Title: Chlorocebus sabaeus THUMPD3 (THUMP domain containing 3) [A0A0D9RED2]

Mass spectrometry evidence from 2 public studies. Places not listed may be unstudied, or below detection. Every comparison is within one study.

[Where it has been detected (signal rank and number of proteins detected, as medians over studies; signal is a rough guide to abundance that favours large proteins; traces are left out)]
- Vero E6 cells (Chlorocebus sabaeus with Severe acute respiratory syndrome coronavirus 2) [#2200 of 6100 (1 study)]
- Vero E6 cells [#2400 of 6100 (1 study)]
- COS-7 cells [#3800 of 7900 (1 study)]